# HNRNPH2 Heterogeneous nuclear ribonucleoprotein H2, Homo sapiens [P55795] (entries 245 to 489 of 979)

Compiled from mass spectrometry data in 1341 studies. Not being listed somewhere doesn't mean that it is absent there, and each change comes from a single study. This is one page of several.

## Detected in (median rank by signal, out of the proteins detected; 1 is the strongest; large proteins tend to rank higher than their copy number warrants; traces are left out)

• placenta  rank 680 of 2100 (2 studies, 260 to 1100)
• NCI-H929 cells  rank 1400 of 8500 (1 study)
• cultured cancer cells  rank 1400 of 8300 (1 study)
• Ishikawa cells  rank 1100 of 5400 (2 studies, 680 to 1500)
• thyroid gland  rank 960 of 4000 (3 studies, 920 to 1500)
• LUHMES cells  rank 1000 of 4700 (2 studies, 970 to 1100)
• U2OS cells  rank 1100 of 4800 (20 studies, middle half 840 to 1800)
• LM3 cells  rank 1100 of 5300 (1 study)
• astrocytes (Homo sapiens with Severe acute respiratory syndrome coronavirus 2)  rank 1100 of 5600 (1 study)
• A549-ACE2 cells (Homo sapiens with Severe acute respiratory syndrome-related coronavirus)  rank 1200 of 5700 (1 study)
• MIA PaCa-2 cells  rank 1100 of 5200 (12 studies, middle half 790 to 1300)
• SW1990 cells  rank 1300 of 7000 (1 study)
• DLD-1 cells  rank 950 of 3800 (9 studies, middle half 830 to 1100)
• iPSC-derived macrophages  rank 1000 of 4500 (4 studies, 280 to 1600)
• A549-ACE2 cells (Homo sapiens with Severe acute respiratory syndrome coronavirus 2)  rank 1200 of 5700 (3 studies, 1000 to 2400)
• osteoblasts  rank 1300 of 7100 (1 study)
• 2102Ep cells  rank 880 of 3200 (1 study)
• kidney tubular epithelial cells  rank 1500 of 9200 (1 study)
• ovarian carcinoma  rank 1000 of 4400 (1 study)
• bone marrow mesenchymal progenitor cells  rank 920 of 3500 (1 study)
• adipose-derived stem cells  rank 870 of 3100 (1 study)
• HT-29 cells  rank 1300 of 7100 (6 studies, 590 to 2100)
• gastric cancer cell lines  rank 1400 of 7500 (1 study)
• iPSC-derived myoblasts  rank 1200 of 5700 (1 study)
• pancreatic tumor  rank 1100 of 5100 (4 studies, 970 to 2700)
• leukemic stem/progenitor cells  rank 1400 of 7800 (1 study)
• A431/CCKBR cells  rank 940 of 3500 (1 study)
• SK-N-SH cells (Homo sapiens with West Nile virus)  rank 890 of 3200 (1 study)
• KMS-34 cells  rank 1100 of 4700 (1 study)
• SK-N-SH cells (Homo sapiens with Japanese encephalitis virus)  rank 900 of 3200 (1 study)
• MM.1S cells  rank 1200 of 5600 (8 studies, middle half 640 to 1500)
• circulating osteoprogenitor cells  rank 850 of 2900 (1 study)
• RKO cells  rank 1200 of 5600 (8 studies, middle half 1000 to 1700)
• CD4+ T cells  rank 1100 of 5200 (4 studies, 430 to 1700)
• colorectal tumor  rank 1100 of 5100 (4 studies, 240 to 2100)
• entorhinal cortex  rank 1100 of 4800 (1 study)
• glomeruli  rank 640 of 1600 (3 studies, 110 to 2500)
• Huh7 xenograft tumor (Homo sapiens with Mus musculus)  rank 1100 of 4400 (1 study)
• induced regulatory T cells  rank 950 of 3500 (1 study)
• SK-N-BE(2)-C cells  rank 1100 of 4700 (1 study)
• NCI-H23 cells  rank 1300 of 6100 (2 studies, 680 to 1800)
• D283 Med cells  rank 1600 of 9600 (1 study)
• glioblastoma  rank 1100 of 5000 (6 studies, 760 to 2900)
• bone marrow leukemic blasts  rank 760 of 2200 (1 study)
• LPS141 cells  rank 1300 of 6600 (1 study)
• AML cells  rank 1300 of 5800 (4 studies, 1000 to 3100)
• kidney  rank 920 of 3200 (7 studies, 440 to 2300)
• HEK293 cells  rank 1300 of 6000 (45 studies, middle half 840 to 1700)
• type 2 skeletal muscle fibers  rank 720 of 1900 (1 study)
• CuFi-5 cells  rank 1000 of 3700 (1 study)
• MelJuSo cells  rank 1200 of 5000 (2 studies, 630 to 1700)
• placental villi (Homo sapiens with Zika virus)  rank 930 of 3200 (1 study)
• kidney organoids  rank 1000 of 3800 (2 studies, 770 to 1300)
• WM239A cells  rank 1400 of 7200 (1 study)
• choroid plexus organoids  rank 1300 of 6300 (1 study)
• iPSC-derived cardiomyocyte differentiation culture  rank 1100 of 4400 (1 study)
• fibroblasts (Homo sapiens with Murine respirovirus)  rank 1400 of 7300 (1 study)
• frontal lobe  rank 910 of 3000 (1 study)
• RH36 cells  rank 1100 of 4300 (1 study)
• urinary bladder  rank 920 of 3100 (2 studies, 810 to 1000)
• Hs 578T cells  rank 1300 of 5600 (2 studies, 680 to 1800)
• granulosa cells  rank 1100 of 4000 (4 studies, 910 to 1300)
• cerebral organoids  rank 1200 of 5400 (9 studies, middle half 1100 to 1500)
• KARPAS-45 cells  rank 970 of 3400 (1 study)
• lymphoma cell lines  rank 1600 of 9100 (1 study)
• ECRF24 cells  rank 970 of 3300 (1 study)
• glioblastoma stem cells  rank 910 of 2900 (2 studies, 610 to 1200)
• anterior lens capsule  rank 1200 of 5500 (1 study)
• A549 cells (Homo sapiens with Human adenovirus C serotype 5)  rank 1300 of 5600 (1 study)
• cardiac fibroblasts  rank 950 of 3200 (2 studies, 820 to 1100)
• CD8+ T cells  rank 860 of 2600 (3 studies, 710 to 1300)
• Huh7 cells  rank 1400 of 7000 (12 studies, middle half 860 to 1800)
• B cells  rank 1100 of 4400 (2 studies, 920 to 1300)
• umbilical cord blood  rank 790 of 2200 (1 study)
• NB4 cells  rank 1200 of 4900 (2 studies, 730 to 1600)
• NCH82 cells  rank 860 of 2600 (1 study)
• HL-60 cells  rank 1300 of 5500 (4 studies, 640 to 1800)
• amniotic fluid cells  rank 880 of 2700 (1 study)
• AGS cells  rank 1200 of 5300 (3 studies, 1200 to 2000)
• high-grade glioma  rank 1000 of 3500 (2 studies, 910 to 1100)
• hepatic stellate cells  rank 1400 of 6400 (1 study)
• MD55A3 cells  rank 1500 of 7700 (1 study)
• liver sinusoidal endothelial cells  rank 1400 of 6800 (1 study)
• HPAF-II cells  rank 1100 of 3800 (2 studies, 980 to 1100)
• Expi293F cells  rank 1000 of 3400 (1 study)
• OMM2.5 cells  rank 1000 of 3400 (1 study)
• A549-ACE2 cells  rank 1300 of 5700 (3 studies, 1100 to 2400)
• HT-1080 cells  rank 1200 of 5000 (5 studies, 1000 to 1300)
• VCaP cells  rank 1400 of 6300 (2 studies, 1100 to 1600)
• BJ-5ta cells  rank 1400 of 6400 (1 study)
• lung tumor  rank 1200 of 4700 (5 studies, 790 to 1300)
• giant cell tumor of bone cells  rank 1500 of 7000 (1 study)
• SNU-423 cells  rank 1400 of 6600 (1 study)
• WaGa cells (Homo sapiens with Merkel cell polyomavirus)  rank 1100 of 4200 (1 study)
• induced pluripotent stem cells  rank 1400 of 7000 (20 studies, middle half 1100 to 2100)
• EBC-1 cells  rank 1200 of 5000 (2 studies, 240 to 2200)
• CA1 region of hippocampus  rank 1300 of 5300 (1 study)
• perirhinal cortex  rank 1200 of 4900 (1 study)
• 143B cells  rank 1200 of 4500 (1 study)
• type 1 skeletal muscle fibers  rank 760 of 1900 (1 study)
• TEX cells  rank 1400 of 6800 (1 study)
• skin fibroblasts  rank 1100 of 4300 (8 studies, middle half 580 to 1400)
• RPTEC/TERT1 cells  rank 1000 of 3300 (2 studies, 890 to 1100)
• NCI-H292 cells  rank 790 of 2000 (1 study)
• ALL-SIL cells  rank 1000 of 3300 (1 study)
• low-density neutrophils  rank 1000 of 3200 (1 study)
• TT cells  rank 1600 of 8100 (1 study)
• MDA-MB-231 cells  rank 1200 of 4600 (32 studies, middle half 820 to 1600)
• bronchial epithelial cells (Homo sapiens with Severe acute respiratory syndrome coronavirus 2)  rank 1300 of 5400 (1 study)
• skin  rank 1000 of 3400 (11 studies, middle half 830 to 1700)
• P12-ICHIKAWA cells  rank 1000 of 3300 (1 study)
• middle temporal gyrus  rank 1000 of 3200 (1 study)
• ascending colon  rank 850 of 2300 (1 study)
• NB1 cells  rank 1600 of 8300 (2 studies, 1300 to 2000)
• AC16 cells (Homo sapiens with Severe acute respiratory syndrome coronavirus 2)  rank 1200 of 4400 (1 study)
• fibroblasts  rank 1400 of 5700 (6 studies, 590 to 2800)
• cerebellum  rank 1100 of 3700 (4 studies, 200 to 2500)
• SW480 cells  rank 1500 of 6700 (8 studies, middle half 1200 to 2200)
• endothelial cells  rank 1200 of 4300 (1 study)
• CD34+ hematopoietic stem/progenitor cells  rank 1500 of 7000 (1 study)
• MOLM-13 cells  rank 1400 of 5800 (3 studies, 1300 to 2300)
• epidermal keratinocytes  rank 990 of 2900 (3 studies, 720 to 1700)
• BT-474 cells  rank 1400 of 6100 (3 studies, 550 to 2300)
• HSB-2 cells  rank 1100 of 3300 (1 study)
• OE33 cells  rank 1200 of 4600 (2 studies, 1000 to 1400)
• exocrine pancreas  rank 1400 of 5800 (2 studies, 940 to 1800)
• Caki-2 cells  rank 1000 of 3300 (1 study)
• umbilical vein endothelial cells  rank 1200 of 4100 (6 studies, 120 to 1700)
• THP-1 cells (Homo sapiens with Mycobacterium marinum)  rank 1000 of 3100 (1 study)
• HK-2 cells (Homo sapiens with Severe acute respiratory syndrome coronavirus 2)  rank 1200 of 4300 (1 study)
• A549 cells  rank 1500 of 6300 (26 studies, middle half 990 to 2300)
• A431 cells  rank 1400 of 6200 (4 studies, 320 to 2300)
• CD3+ T cells  rank 1000 of 3100 (1 study)
• diffuse intrinsic pontine glioma cells  rank 950 of 2600 (1 study)
• Patu-T cells  rank 980 of 2800 (1 study)
• hCMEC/D3 cells  rank 1400 of 5500 (2 studies, 480 to 2300)
• MV4-11 cells  rank 1500 of 6300 (6 studies, 920 to 4200)
• HPNE cells  rank 1300 of 4900 (1 study)
• osteosarcoma cells  rank 1600 of 7100 (1 study)
• pancreas  rank 1300 of 4500 (5 studies, 560 to 2300)
• HFF-1 cells (Homo sapiens with Monkeypox virus)  rank 1000 of 3000 (1 study)
• white matter  rank 1100 of 3600 (3 studies, 690 to 1500)
• SK-N-BE(2) cells  rank 1400 of 5600 (1 study)
• monocytes (Homo sapiens with Zika virus)  rank 1000 of 2800 (1 study)
• QBI-293 cells  rank 1600 of 7000 (1 study)
• regulatory T cells  rank 1000 of 3100 (1 study)
• IGROV1 cells  rank 1300 of 5200 (1 study)
• frontal cortex  rank 1100 of 3700 (3 studies, 460 to 1700)
• chronic lymphocytic leukemia cells  rank 1200 of 4000 (2 studies, 530 to 1900)
• sensorimotor cortex  rank 1100 of 3200 (1 study)
• LX-2 cells  rank 1600 of 7300 (2 studies, 1000 to 2200)
• OVCAR-3 cells  rank 1600 of 7300 (3 studies, 310 to 1800)
• GP2d cells  rank 1500 of 6200 (1 study)
• bile duct  rank 1300 of 4600 (1 study)
• iPSC-derived skeletal muscle cells  rank 640 of 1200 (1 study)
• A673 cells  rank 1500 of 5900 (2 studies, 950 to 2000)
• urothelial tumoroids  rank 1200 of 3800 (1 study)
• MEG-01 cells  rank 1600 of 7300 (2 studies, 1000 to 2200)
• MFM223 and MDA-MB-231 cells  rank 1600 of 6900 (1 study)
• PeTa cells  rank 1200 of 3700 (1 study)
• aortic endothelial cells  rank 1500 of 6100 (2 studies, 550 to 2400)
• CCRF-CEM cells  rank 1200 of 3600 (1 study)
• gastric tumor tissue  rank 740 of 1500 (1 study)
• DAOY cells  rank 1500 of 5900 (2 studies, 1100 to 1800)
• trophectoderm stem cells  rank 1100 of 3000 (1 study)
• MUTZ-3 cells  rank 1200 of 4200 (1 study)
• breast cell lines  rank 930 of 2300 (1 study)
• HUVEC  rank 1600 of 6500 (5 studies, 480 to 2600)
• Huh7 cells (Homo sapiens with Dengue virus)  rank 830 of 1800 (1 study)
• dermal fibroblasts  rank 1400 of 5300 (10 studies, middle half 1100 to 2200)
• prostate tumor orthograft (Homo sapiens with Mus musculus)  rank 1100 of 3000 (1 study)
• SNU-387 cells  rank 1500 of 6300 (2 studies, 1300 to 1800)
• LOUCY cells  rank 1200 of 3600 (1 study)
• iPSC-derived neural stem cells (Homo sapiens with Zika virus)  rank 760 of 1500 (1 study)
• SIG-M5 cells  rank 1500 of 5800 (1 study)
• Huh7 cells (Homo sapiens with Severe acute respiratory syndrome coronavirus 2)  rank 1500 of 5900 (2 studies)
• U937 cells  rank 1400 of 5400 (6 studies, 510 to 2400)
• amnion  rank 900 of 2100 (1 study)
• colon  rank 1300 of 4400 (5 studies, 690 to 1700)
• monocyte-derived dendritic cells  rank 910 of 2100 (1 study)
• cortical organoids  rank 1400 of 4900 (4 studies, 700 to 1900)
• K562 cells  rank 1600 of 6100 (21 studies, middle half 1100 to 1700)
• Caki-1 cells  rank 1000 of 2800 (2 studies, 970 to 1100)
• PEER cells  rank 1200 of 3400 (1 study)
• C-28/I2 cells  rank 1200 of 3800 (1 study)
• bronchial epithelial cells (Homo sapiens with Severe acute respiratory syndrome-related coronavirus)  rank 1500 of 5400 (1 study)
• HCT116 cells  rank 1500 of 5400 (32 studies, middle half 1000 to 2900)
• Caco-2 cells (Homo sapiens with Severe acute respiratory syndrome coronavirus 2)  rank 1400 of 5100 (4 studies, 1200 to 1600)
• BEAS-2B cells  rank 1400 of 5100 (2 studies, 1200 to 1700)
• neutrophils  rank 1100 of 3200 (3 studies, 700 to 2000)
• 92-1 cells  rank 1100 of 2900 (1 study)
• epidermis  rank 870 of 1900 (3 studies, 320 to 1300)
• premotor cortex  rank 1200 of 3700 (1 study)
• OVSAHO cells  rank 1400 of 5000 (1 study)
• brown adipocytes  rank 1100 of 3100 (1 study)
• T-REx-293 cells  rank 1700 of 7100 (2 studies, 1500 to 1900)
• MDA-MB-435 cells  rank 910 of 2000 (1 study)
• olfactory bulb  rank 1100 of 3000 (2 studies, 420 to 1800)
• HGEK-16 gingival keratinocytes  rank 1100 of 3100 (1 study)
• luminal progenitor cells  rank 1600 of 5800 (1 study)
• conventional CD4+ T cells  rank 1100 of 3000 (1 study)
• hESC-derived organoids  rank 1700 of 7200 (1 study)
• medulla oblongata  rank 1100 of 2900 (1 study)
• JJN-3 cells  rank 1900 of 8400 (1 study)
• SU-DIPGXIII cells  rank 1000 of 2600 (1 study)
• Caco-2 cells  rank 1500 of 5200 (5 studies, 1300 to 2500)
• pancreatic stellate cells  rank 1300 of 4200 (1 study)
• ML-2 cells  rank 1600 of 5800 (1 study)
• kidney cortex  rank 1400 of 4600 (2 studies, 960 to 1800)
• melanoma  rank 1700 of 7300 (3 studies, 810 to 2100)
• embryoid bodies  rank 1700 of 7200 (1 study)
• esophagus  rank 1200 of 3400 (5 studies, 800 to 2000)
• myocardium  rank 1600 of 6000 (1 study)
• myoblasts  rank 1200 of 3400 (1 study)
• MKL-1 cells (Homo sapiens with Merkel cell polyomavirus)  rank 1300 of 3900 (1 study)
• ventricular zone  rank 1000 of 2600 (1 study)
• N/TERT keratinocytes  rank 1400 of 4700 (1 study)
• activated CD4+ T cells  rank 1200 of 3400 (1 study)
• HGEK-16 gingival keratinocytes (Homo sapiens with Aggregatibacter aphrophilus)  rank 1200 of 3300 (1 study)
• A375 cells  rank 1600 of 5900 (14 studies, middle half 1100 to 2400)
• LN-229 cells  rank 1100 of 2900 (1 study)
• NCI-H1650 cells  rank 1200 of 3300 (1 study)
• transplanted colon organoids  rank 1400 of 4700 (1 study)
• OCI-AML2 cells  rank 1500 of 5200 (2 studies, 1500 to 1600)
• ileum  rank 1200 of 3500 (1 study)
• A549 cells (Homo sapiens with Severe acute respiratory syndrome coronavirus 2)  rank 1300 of 4100 (4 studies, 220 to 1500)
• HGEK-16 gingival keratinocytes (Homo sapiens with Aggregatibacter actinomycetemcomitans)  rank 1200 of 3300 (1 study)
• brain  rank 1500 of 4900 (4 studies, 630 to 2600)
• urothelial tumor cells  rank 1300 of 3700 (1 study)
• stem cell-derived cardiomyocyte aggregates  rank 1300 of 4000 (1 study)
• KGN cells  rank 1300 of 4100 (3 studies, 1300 to 1500)
• SQ20B cells  rank 1200 of 3200 (1 study)
• WM-266-4 cells  rank 1000 of 2500 (1 study)
• RD cells  rank 1900 of 7700 (2 studies, 1400 to 2300)
• H441 cells  rank 1800 of 7600 (3 studies, 1000 to 2200)
• A2780 cells  rank 1700 of 6100 (4 studies, 930 to 2500)
• blood neutrophils  rank 1300 of 4000 (7 studies, 860 to 2300)
• SK-MEL-147 cells  rank 1900 of 8000 (1 study)
• mesenchymal stem cells  rank 1500 of 4800 (4 studies, 1300 to 3200)
• SUIT-2 cells  rank 970 of 2100 (1 study)
• skeletal muscle  rank 1100 of 2700 (9 studies, middle half 940 to 1400)
• bronchial epithelial cells  rank 1400 of 4600 (2 studies, 1300 to 1600)
• ACHN cells  rank 1200 of 3400 (1 study)
• HepG2 cells  rank 1700 of 6200 (19 studies, middle half 1100 to 2200)
• embryonic stem cells  rank 1800 of 7200 (5 studies, 890 to 3300)